**Protein abundance in naive rrp6 deletion Saccharomyces cerevisiae grown on glucose (1 to 353 of 4246)**

Baker's yeast of the BY4741 background lacking RRP6 was grown to exponential phase in rich glucose medium and lysed whole for proteomics. RRP6 encodes a 3'-to-5' exonuclease that is a key nuclear component of the RNA exosome, which trims and degrades RNAs in the nucleus. The cells are 'naive' because they had not been exposed to galactose before.

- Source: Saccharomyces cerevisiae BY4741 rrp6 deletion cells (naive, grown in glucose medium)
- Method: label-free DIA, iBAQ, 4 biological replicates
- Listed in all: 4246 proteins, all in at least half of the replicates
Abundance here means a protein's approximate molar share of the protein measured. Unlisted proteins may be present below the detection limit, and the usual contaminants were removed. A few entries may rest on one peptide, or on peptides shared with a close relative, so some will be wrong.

- Elongation factor 1-alpha (TEF1) [34000 ppm]
- Pyruvate kinase 1 (CDC19) [31000 ppm]
- Phosphoglycerate mutase 1 (GPM1) [25000 ppm]
- Alcohol dehydrogenase 1 (ADH1) [24000 ppm]
- Phosphoglycerate kinase (PGK1) [22000 ppm]
- Pyruvate decarboxylase isozyme 1 (PDC1) [21000 ppm]
- Enolase 2 (ENO2) [21000 ppm]
- Enolase 1 (ENO1) [17000 ppm]
- Glyceraldehyde-3-phosphate dehydrogenase 1 (TDH1) [17000 ppm]
- Fructose-bisphosphate aldolase (FBA1) [17000 ppm]
- Glyceraldehyde-3-phosphate dehydrogenase 3 (TDH3) [16000 ppm]
- Ribosome-associated molecular chaperone SSB2 (SSB2) [12000 ppm]
- Heat shock protein SSA2 (SSA2) [12000 ppm]
- Large ribosomal subunit protein eL13A (RPL13A) [12000 ppm]
- Peroxiredoxin AHP1 (AHP1) [11000 ppm]
- Small ribosomal subunit protein uS2B (RPS0B) [11000 ppm]
- Large ribosomal subunit protein uL4A (RPL4A) [10000 ppm]
- Small ribosomal subunit protein uS11A (RPS14A) [10000 ppm]
- Triosephosphate isomerase (TPI1) [10000 ppm]
- Large ribosomal subunit protein uL24B (RPL26B) [8900 ppm]
- Large ribosomal subunit protein eL27A (RPL27A) [8900 ppm]
- Large ribosomal subunit protein uL22A (RPL17A) [8500 ppm]
- Large ribosomal subunit protein uL23 (RPL25) [8300 ppm]
- Peroxiredoxin TSA1 (TSA1) [7800 ppm]
- Large ribosomal subunit protein eL38 (RPL38) [7600 ppm]
- Large ribosomal subunit protein eL36B (RPL36B) [7300 ppm]
- Large ribosomal subunit protein eL21A (RPL21A) [7100 ppm]
- Peptidyl-prolyl cis-trans isomerase (CPR1) [7000 ppm]
- Small ribosomal subunit protein uS3 (RPS3) [6900 ppm]
- Large ribosomal subunit protein eL33A (RPL33A) [6900 ppm]
- Large ribosomal subunit protein uL10 (RPP0) [6800 ppm]
- Small ribosomal subunit protein eS26A (RPS26A) [6400 ppm]
- Large ribosomal subunit protein eL8A (RPL8A) [6300 ppm]
- Large ribosomal subunit protein eL15A (RPL15A) [6000 ppm]
- Elongation factor 2 (EFT1) [5700 ppm]
- Translationally-controlled tumor protein homolog (TMA19) [5700 ppm]
- Small ribosomal subunit protein eS21A (RPS21A) [5600 ppm]
- Small ribosomal subunit protein RACK1 (ASC1) [5600 ppm]
- Small ribosomal subunit protein uS4A (RPS9A) [5600 ppm]
- Large ribosomal subunit protein P2B (RPP2B) [5400 ppm]
- Ketol-acid reductoisomerase, mitochondrial (ILV5) [5400 ppm]
- Large ribosomal subunit protein uL30A (RPL7A) [5100 ppm]
- ATP-dependent molecular chaperone HSP82 (HSP82) [5100 ppm]
- Large ribosomal subunit protein uL15 (RPL28) [5000 ppm]
- Suppressor protein STM1 (STM1) [4900 ppm]
- Small ribosomal subunit protein eS28A (RPS28A) [4900 ppm]
- Large ribosomal subunit protein eL32 (RPL32) [4900 ppm]
- Ubiquitin-ribosomal protein eS31 fusion protein (RPS31) [4800 ppm]
- Large ribosomal subunit protein P2A (RPP2A) [4800 ppm]
- Small ribosomal subunit protein uS7 (RPS5) [4700 ppm]
- Protein ZEO1 (ZEO1) [4600 ppm]
- Actin (ACT1) [4500 ppm]
- Elongation factor 1-beta (EFB1) [4500 ppm]
- Magnesium-activated aldehyde dehydrogenase, cytosolic (ALD6) [4500 ppm]
- Small ribosomal subunit protein eS7B (RPS7B) [4400 ppm]
- Large ribosomal subunit protein eL31A (RPL31A) [4400 ppm]
- Large ribosomal subunit protein uL3 (RPL3) [4400 ppm]
- Small ribosomal subunit protein eS12 (RPS12) [4300 ppm]
- FK506-binding protein 1 (FPR1) [4300 ppm]
- Small ribosomal subunit protein eS7A (RPS7A) [4300 ppm]
- Small ribosomal subunit protein eS1B (RPS1B) [4300 ppm]
- Large ribosomal subunit protein uL18 (RPL5) [4300 ppm]
- Small ribosomal subunit protein uS10 (RPS20) [4100 ppm]
- Large ribosomal subunit protein uL16 (RPL10) [3800 ppm]
- Glycerol-1-phosphate phosphohydrolase 1 (GPP1) [3800 ppm]
- Elongation factor 3A (YEF3) [3800 ppm]
- Large ribosomal subunit protein eL24B (RPL24B) [3800 ppm]
- Large ribosomal subunit protein eL30 (RPL30) [3700 ppm]
- Large ribosomal subunit protein eL14B (RPL14B) [3700 ppm]
- Protein BMH1 (BMH1) [3700 ppm]
- Small ribosomal subunit protein uS15 (RPS13) [3700 ppm]
- Large ribosomal subunit protein eL39 (RPL39) [3600 ppm]
- Inorganic pyrophosphatase (IPP1) [3600 ppm]
- Protein MMF1, mitochondrial (MMF1) [3500 ppm]
- ATP-dependent RNA helicase eIF4A (TIF1) [3500 ppm]
- Small ribosomal subunit protein uS19 (RPS15) [3400 ppm]
- Small ribosomal subunit protein uS5 (RPS2) [3400 ppm]
- Superoxide dismutase [Cu-Zn] (SOD1) [3200 ppm]
- Nascent polypeptide-associated complex subunit alpha (EGD2) [3200 ppm]
- Large ribosomal subunit protein eL6A (RPL6A) [3100 ppm]
- Large ribosomal subunit protein uL13B (RPL16B) [3100 ppm]
- Cofilin (COF1) [3100 ppm]
- Heat shock protein homolog SSE1 (SSE1) [2900 ppm]
- 10 kDa heat shock protein, mitochondrial (HSP10) [2800 ppm]
- Plasma membrane ATPase 1 (PMA1) [2700 ppm]
- Glucose-6-phosphate isomerase (PGI1) [2700 ppm]
- Hexokinase-2 (HXK2) [2600 ppm]
- Small ribosomal subunit protein uS14A (RPS29A) [2500 ppm]
- Large ribosomal subunit protein uL6B (RPL9B) [2500 ppm]
- GTP-binding nuclear protein GSP2/CNR2 (GSP2) [2400 ppm]
- Mannose-1-phosphate guanyltransferase (PSA1) [2200 ppm]
- Import motor subunit, mitochondrial (SSC1) [2000 ppm]
- Nascent polypeptide-associated complex subunit beta-1 (EGD1) [2000 ppm]
- Eukaryotic translation initiation factor 5A-1 (HYP2) [2000 ppm]
- Adenosylhomocysteinase (SAH1) [2000 ppm]
- Cystathionine gamma-lyase (CYS3) [1900 ppm]
- Non-selective voltage-gated ion channel 1 (POR1) [1900 ppm]
- Ribosome-associated complex subunit SSZ1 (SSZ1) [1900 ppm]
- Histone H2B.1 (HTB1) [1800 ppm]
- Adenylate kinase (ADK1) [1800 ppm]
- Multiprotein-bridging factor 1 (MBF1) [1700 ppm]
- Heat shock protein 60, mitochondrial (HSP60) [1700 ppm]
- Polyadenylate-binding protein, cytoplasmic and nuclear (PAB1) [1700 ppm]
- Branched-chain-amino-acid aminotransferase, mitochondrial (BAT1) [1700 ppm]
- Thioredoxin-2 (TRX2) [1700 ppm]
- Elongation factor 1-gamma 2 (TEF4) [1700 ppm]
- V-type proton ATPase subunit B (VMA2) [1600 ppm]
- S-adenosylmethionine synthase 1 (SAM1) [1600 ppm]
- Cystathionine beta-synthase (CYS4) [1600 ppm]
- RNA annealing protein YRA1 (YRA1) [1500 ppm]
- Heat shock protein SSA1 (SSA1) [1500 ppm]
- Homoserine dehydrogenase (HOM6) [1500 ppm]
- Transaldolase (TAL1) [1400 ppm]
- Thioredoxin reductase 1 (TRR1) [1400 ppm]
- Serine hydroxymethyltransferase, cytosolic (SHM2) [1400 ppm]
- Large ribosomal subunit protein eL13B (RPL13B) [1300 ppm]
- Large ribosomal subunit protein P1B (RPP1B) [1300 ppm]
- V-type proton ATPase catalytic subunit A (VMA1) [1300 ppm]
- Phosphomannomutase (SEC53) [1300 ppm]
- V-type proton ATPase subunit E (VMA4) [1300 ppm]
- Serine--tRNA ligase, cytoplasmic (SES1) [1300 ppm]
- NADPH dehydrogenase 2 (OYE2) [1300 ppm]
- Large ribosomal subunit protein eL22A (RPL22A) [1300 ppm]
- Nuclear transport factor 2 (NTF2) [1300 ppm]
- 13 kDa ribonucleoprotein-associated protein (SNU13) [1300 ppm]
- Obg-like ATPase 1 (OLA1) [1200 ppm]
- Phospho-2-dehydro-3-deoxyheptonate aldolase, tyrosine-inhibited (ARO4) [1200 ppm]
- Ran-specific GTPase-activating protein 1 (YRB1) [1200 ppm]
- Small ribosomal subunit protein eS21B (RPS21B) [1200 ppm]
- 6-phosphogluconate dehydrogenase, decarboxylating 1 (GND1) [1200 ppm]
- Large ribosomal subunit protein eL37A (RPL37A) [1100 ppm]
- Transketolase 1 (TKL1) [1100 ppm]
- Heat shock protein STI1 (STI1) [1100 ppm]
- Glycine--tRNA ligase 1, mitochondrial (GRS1) [1100 ppm]
- Histone H4 (HHF1) [1100 ppm]
- 5-methyltetrahydropteroyltriglutamate--homocysteine methyltransferase (MET6) [1100 ppm]
- Spermidine synthase SPE3 (SPE3) [1100 ppm]
- Large ribosomal subunit protein uL13A (RPL16A) [1100 ppm]
- Aromatic/aminoadipate aminotransferase 1 (ARO8) [1100 ppm]
- Small ribosomal subunit protein uS14B (RPS29B) [1100 ppm]
- Profilin (PFY1) [1100 ppm]
- Guanylate kinase (GUK1) [1100 ppm]
- Ribosome-associated molecular chaperone SSB1 (SSB1) [1000 ppm]
- Acetyl-CoA acetyltransferase (ERG10) [1000 ppm]
- Eukaryotic translation initiation factor 4B (TIF3) [1000 ppm]
- Lysine--tRNA ligase, cytoplasmic (KRS1) [1000 ppm]
- Uncharacterized protein YKL023W (YKL023W) [1000 ppm]
- ATP-dependent RNA helicase DED1 (DED1) [1000 ppm]
- Ribonucleoside-diphosphate reductase small chain 2 (RNR4) [990 ppm]
- Mitochondrial protein import protein MAS5 (YDJ1) [970 ppm]
- Flavohemoprotein (YHB1) [950 ppm]
- GMP synthase [glutamine-hydrolyzing] (GUA1) [950 ppm]
- Large ribosomal subunit protein P1A (RPP1A) [950 ppm]
- 3-isopropylmalate dehydratase (LEU1) [950 ppm]
- NADP-specific glutamate dehydrogenase 1 (GDH1) [940 ppm]
- Threonine synthase (THR4) [940 ppm]
- Large ribosomal subunit protein eL6B (RPL6B) [920 ppm]
- Adenosine kinase (ADO1) [920 ppm]
- Uracil phosphoribosyltransferase (FUR1) [920 ppm]
- Thioredoxin-1 (TRX1) [910 ppm]
- Zuotin (ZUO1) [900 ppm]
- Small glutamine-rich tetratricopeptide repeat-containing protein 2 (SGT2) [900 ppm]
- Aspartate-semialdehyde dehydrogenase (HOM2) [890 ppm]
- Large ribosomal subunit protein eL33B (RPL33B) [870 ppm]
- Large ribosomal subunit protein eL8B (RPL8B) [860 ppm]
- Aspartate--tRNA ligase, cytoplasmic (DPS1) [840 ppm]
- Inosine-5'-monophosphate dehydrogenase 3 (IMD3) [840 ppm]
- Pyruvate dehydrogenase E1 component subunit beta, mitochondrial (PDB1) [840 ppm]
- Cell division control protein 48 (CDC48) [840 ppm]
- Glutamate--tRNA ligase, cytoplasmic (GUS1) [840 ppm]
- Tropomyosin-1 (TPM1) [840 ppm]
- ATP-dependent RNA helicase SUB2 (SUB2) [840 ppm]
- Eukaryotic translation initiation factor eIF-1 (SUI1) [830 ppm]
- V-type proton ATPase subunit G (VMA10) [830 ppm]
- Protein SIS1 (SIS1) [820 ppm]
- ATP-dependent molecular chaperone HSC82 (HSC82) [810 ppm]
- Endoplasmic reticulum chaperone BiP (KAR2) [810 ppm]
- Glucan 1,3-beta-glucosidase (BGL2) [810 ppm]
- Large ribosomal subunit protein eL37B (RPL37B) [800 ppm]
- Protein disulfide-isomerase (PDI1) [800 ppm]
- Sphingolipid long chain base-responsive protein PIL1 (PIL1) [800 ppm]
- tRNA-aminoacylation cofactor ARC1 (ARC1) [780 ppm]
- Transposon Ty1-ER1 Gag-Pol polyprotein (TY1B-ER1) [780 ppm]
- Large ribosomal subunit protein uL24A (RPL26A) [780 ppm]
- Hydroxymethylglutaryl-CoA synthase (ERG13) [780 ppm]
- Non-histone chromosomal protein 6A (NHP6A) [770 ppm]
- ATP-dependent 6-phosphofructokinase subunit alpha (PFK1) [770 ppm]
- WW domain-containing protein WWM1 (WWM1) [770 ppm]
- Putative proline--tRNA ligase YHR020W (YHR020W) [750 ppm]
- Eukaryotic translation initiation factor 2 subunit gamma (GCD11) [750 ppm]
- Transcriptional modulator WTM1 (WTM1) [740 ppm]
- Homoserine kinase (THR1) [740 ppm]
- Homocitrate synthase, mitochondrial (LYS21) [730 ppm]
- Threonine--tRNA ligase, cytoplasmic (THS1) [720 ppm]
- Eukaryotic translation initiation factor 4E (CDC33) [720 ppm]
- Nucleolar protein 56 (NOP56) [720 ppm]
- Reticulon-like protein 1 (RTN1) [700 ppm]
- Acyl-CoA-binding protein (ACB1) [700 ppm]
- Eukaryotic translation initiation factor 3 subunit G (TIF35) [700 ppm]
- Zinc finger protein GIS2 (GIS2) [680 ppm]
- Asparagine synthetase [glutamine-hydrolyzing] 1 (ASN1) [670 ppm]
- ATP-dependent 6-phosphofructokinase subunit beta (PFK2) [670 ppm]
- rRNA 2'-O-methyltransferase fibrillarin (NOP1) [670 ppm]
- Low specificity L-threonine aldolase (GLY1) [660 ppm]
- Deoxyhypusine hydroxylase (LIA1) [660 ppm]
- Single-stranded DNA-binding protein RIM1, mitochondrial (RIM1) [660 ppm]
- Sterol 24-C-methyltransferase ERG6 (ERG6) [650 ppm]
- Polyol phosphate phosphatase PYP1 (PYP1) [650 ppm]
- Histone H3 (HHT1) [650 ppm]
- Protein APA1 (APA1) [650 ppm]
- Leucine--tRNA ligase, cytoplasmic (CDC60) [650 ppm]
- Co-chaperone protein SBA1 (SBA1) [640 ppm]
- Monothiol glutaredoxin-5, mitochondrial (GRX5) [640 ppm]
- Polyamine N-acetyltransferase 1 (PAA1) [630 ppm]
- Large ribosomal subunit protein uL6A (RPL9A) [630 ppm]
- Serine/arginine (SR)-type shuttling mRNA binding protein NPL3 (NPL3) [630 ppm]
- Peroxiredoxin TSA2 (TSA2) [630 ppm]
- Uncharacterized protein YNL208W (YNL208W) [630 ppm]
- Large ribosomal subunit protein eL29 (RPL29) [620 ppm]
- Vesicle-associated membrane protein-associated protein SCS2 (SCS2) [610 ppm]
- Asparagine synthetase [glutamine-hydrolyzing] 2 (ASN2) [610 ppm]
- Calmodulin (CMD1) [610 ppm]
- Cell wall protein ECM33 (ECM33) [610 ppm]
- Thiosulfate:glutathione sulfurtransferase (RDL1) [610 ppm]
- Aspartate aminotransferase, cytoplasmic (AAT2) [610 ppm]
- Large ribosomal subunit protein eL22B (RPL22B) [600 ppm]
- Peptidyl-prolyl cis-trans isomerase CPR6 (CPR6) [600 ppm]
- Small ribosomal subunit protein eS1A (RPS1A) [590 ppm]
- Dihydroxy-acid dehydratase, mitochondrial (ILV3) [590 ppm]
- Nucleoside diphosphate kinase (YNK1) [580 ppm]
- Protein GVP36 (GVP36) [580 ppm]
- Large ribosomal subunit protein uL22B (RPL17B) [580 ppm]
- Alanine--tRNA ligase, mitochondrial (ALA1) [570 ppm]
- SEC14 cytosolic factor (SEC14) [560 ppm]
- Adenosine 5'-monophosphoramidase HNT1 (HNT1) [560 ppm]
- Isoleucine--tRNA ligase, cytoplasmic (ILS1) [560 ppm]
- Peptidyl-prolyl cis-trans isomerase (FPR3) [550 ppm]
- Asparagine--tRNA ligase, cytoplasmic (DED81) [550 ppm]
- H/ACA ribonucleoprotein complex subunit NHP2 (NHP2) [540 ppm]
- ADP-ribosylation factor 1 (ARF1) [540 ppm]
- Pyruvate dehydrogenase E1 component subunit alpha, mitochondrial (PDA1) [530 ppm]
- Fatty acid synthase subunit beta (FAS1) [530 ppm]
- Branched-chain-amino-acid aminotransferase, cytosolic (BAT2) [530 ppm]
- Myosin light chain 1 (MLC1) [530 ppm]
- D-2-hydroxyglutarate--pyruvate transhydrogenase DLD3 (DLD3) [530 ppm]
- Elongation factor 1-gamma 1 (CAM1) [530 ppm]
- Small COPII coat GTPase SAR1 (SAR1) [530 ppm]
- Ornithine aminotransferase (CAR2) [520 ppm]
- Acetolactate synthase catalytic subunit, mitochondrial (ILV2) [520 ppm]
- Glutamine synthetase (GLN1) [520 ppm]
- Acetolactate synthase small subunit, mitochondrial (ILV6) [520 ppm]
- ATP-dependent RNA helicase DBP2 (DBP2) [520 ppm]
- ATP synthase subunit alpha, mitochondrial (ATP1) [510 ppm]
- Eukaryotic translation initiation factor 3 subunit I (TIF34) [510 ppm]
- ATP synthase subunit beta, mitochondrial (ATP2) [510 ppm]
- Ribosome assembly factor MRT4 (MRT4) [510 ppm]
- Valine--tRNA ligase, mitochondrial (VAS1) [500 ppm]
- Cap-associated protein CAF20 (CAF20) [500 ppm]
- Tryptophan synthase (TRP5) [500 ppm]
- NADP-dependent 3-hydroxy acid dehydrogenase (YMR226C) [500 ppm]
- Nucleolar protein 58 (NOP58) [490 ppm]
- Uncharacterized protein YLR179C (YLR179C) [490 ppm]
- Vacuolar transporter chaperone complex subunit 1 (VTC1) [490 ppm]
- Glycine cleavage system H protein, mitochondrial (GCV3) [490 ppm]
- Fatty acid synthase subunit alpha (FAS2) [490 ppm]
- Tubulin beta chain (TUB2) [480 ppm]
- ARS-binding factor 2, mitochondrial (ABF2) [480 ppm]
- Isocitrate dehydrogenase [NAD] subunit 2, mitochondrial (IDH2) [480 ppm]
- L-asparaginase 1 (ASP1) [480 ppm]
- Importin subunit beta-4 (KAP123) [480 ppm]
- Methionine aminopeptidase 1 (MAP1) [470 ppm]
- Protoplast secreted protein 2 (PST2) [470 ppm]
- Eukaryotic translation initiation factor 1A (TIF11) [470 ppm]
- Saccharopepsin (PEP4) [470 ppm]
- ADP,ATP carrier protein 2 (PET9) [470 ppm]
- Acetyl-coenzyme A synthetase 2 (ACS2) [470 ppm]
- Single-stranded nucleic acid-binding protein (SBP1) [470 ppm]
- Eukaryotic translation initiation factor 2 subunit alpha (SUI2) [460 ppm]
- La protein homolog (LHP1) [460 ppm]
- Protein PBDC1 homolog (YPL225W) [460 ppm]
- Tyrosine--tRNA ligase, cytoplasmic (TYS1) [460 ppm]
- ABC transporter ATP-binding protein ARB1 (ARB1) [450 ppm]
- Farnesyl pyrophosphate synthase (ERG20) [450 ppm]
- Cys-Gly metallodipeptidase DUG1 (DUG1) [450 ppm]
- Bifunctional purine biosynthetic protein ADE5,7 (ADE57) [450 ppm]
- Nuclear localization sequence-binding protein (NSR1) [450 ppm]
- Eukaryotic translation initiation factor 3 subunit J (HCR1) [450 ppm]
- Eukaryotic translation initiation factor 6 (TIF6) [440 ppm]
- Protein HMF1 (HMF1) [440 ppm]
- Large ribosomal subunit protein eL14A (RPL14A) [440 ppm]
- Chorismate synthase ARO2 (ARO2) [440 ppm]
- Nuclear segregation protein BFR1 (BFR1) [440 ppm]
- Pyruvate kinase 2 (PYK2) [440 ppm]
- Phenylalanine--tRNA ligase beta subunit (FRS1) [440 ppm]
- Prefoldin subunit 6 (YKE2) [440 ppm]
- C-1-tetrahydrofolate synthase, cytoplasmic (ADE3) [430 ppm]
- Histone H2A.Z (HTZ1) [430 ppm]
- RNA-binding protein SRO9 (SRO9) [430 ppm]
- Eukaryotic translation initiation factor 5 (TIF5) [420 ppm]
- Serine hydroxymethyltransferase, mitochondrial (SHM1) [420 ppm]
- Isocitrate dehydrogenase [NAD] subunit 1, mitochondrial (IDH1) [420 ppm]
- Ubiquitin-like protein SMT3 (SMT3) [420 ppm]
- Protein HRI1 (HRI1) [420 ppm]
- SRP-independent targeting protein 3 (PHO88) [410 ppm]
- ATPase GET3 (GET3) [410 ppm]
- Homoisocitrate dehydrogenase, mitochondrial (LYS12) [410 ppm]
- Eukaryotic peptide chain release factor subunit 1 (SUP45) [410 ppm]
- Saccharopine dehydrogenase [NADP(+), L-glutamate-forming] (LYS9) [410 ppm]
- Dihydrolipoyllysine-residue acetyltransferase component of pyruvate dehydrogenase complex, mitochondrial (LAT1) [410 ppm]
- Actin-binding protein (ABP1) [410 ppm]
- Sphingolipid long chain base-responsive protein LSP1 (LSP1) [400 ppm]
- H/ACA ribonucleoprotein complex subunit CBF5 (CBF5) [400 ppm]
- Aminopeptidase Y (APE3) [400 ppm]
- Translation machinery-associated protein 7 (TMA7) [400 ppm]
- Adenine phosphoribosyltransferase 1 (APT1) [400 ppm]
- Proteasome subunit alpha type-6 (PRE5) [400 ppm]
- Ubiquitin-conjugating enzyme E2-16 kDa (UBC5) [390 ppm]
- Dolichol-phosphate mannosyltransferase (DPM1) [390 ppm]
- Isocitrate dehydrogenase [NADP], mitochondrial (IDP1) [390 ppm]
- V-type proton ATPase subunit C (VMA5) [390 ppm]
- Ribonucleoside-diphosphate reductase small chain 1 (RNR2) [390 ppm]
- Phosphoserine aminotransferase (SER1) [390 ppm]
- Protein transport protein SSS1 (SSS1) [390 ppm]
- Protein SCP160 (SCP160) [380 ppm]
- Arginine--tRNA ligase, cytoplasmic (YDR341C) [380 ppm]
- DNA-directed RNA polymerases I, II, and III subunit RPABC4 (RPC10) [380 ppm]
- Mitochondrial import receptor subunit TOM40 (TOM40) [370 ppm]
- Hsp90 co-chaperone HCH1 (HCH1) [370 ppm]
- T-complex protein 1 subunit beta (CCT2) [370 ppm]
- Phenylalanine--tRNA ligase alpha subunit (FRS2) [370 ppm]
- 26S proteasome regulatory subunit RPN10 (RPN10) [370 ppm]
- Non-histone chromosomal protein 6B (NHP6B) [370 ppm]
- Fumarate reductase 1 (FRD1) [360 ppm]
- Pyrroline-5-carboxylate reductase (PRO3) [360 ppm]
- Aconitate hydratase, mitochondrial (ACO1) [350 ppm]
- H/ACA ribonucleoprotein complex subunit NOP10 (NOP10) [350 ppm]
- Protein transport protein SEC13 (SEC13) [350 ppm]
- T-complex protein 1 subunit theta (CCT8) [350 ppm]
- Proteasome subunit alpha type-4 (PRE6) [350 ppm]
- Protein MRH1 (MRH1) [350 ppm]
- Mannose-6-phosphate isomerase (PMI40) [340 ppm]
- Vacuolar transporter chaperone complex subunit 4 (VTC4) [340 ppm]
- DNA-directed RNA polymerases I and III subunit RPAC1 (RPC40) [340 ppm]
- Glucose-6-phosphate 1-epimerase (YMR099C) [340 ppm]
- Eukaryotic translation initiation factor 2 subunit beta (SUI3) [340 ppm]
- Proteasome subunit alpha type-3 (PRE9) [340 ppm]
- Proteasome subunit alpha type-5 (PUP2) [340 ppm]
- Dihydroorotate dehydrogenase (fumarate) (URA1) [330 ppm]
- Alcohol dehydrogenase 3, mitochondrial (ADH3) [330 ppm]
- DNA-directed RNA polymerases I and III subunit RPAC2 (RPC19) [330 ppm]
- Actin-related protein 2/3 complex subunit 5 (ARC15) [330 ppm]
- Diphosphomevalonate decarboxylase (MVD1) [330 ppm]
- Deoxyhypusine synthase (DYS1) [330 ppm]

Glycolytic enzymes, translation elongation factors and ribosomal proteins dominate the top of the list, as expected for yeast fermenting glucose. Loss of RRP6 does not noticeably alter this overall make-up.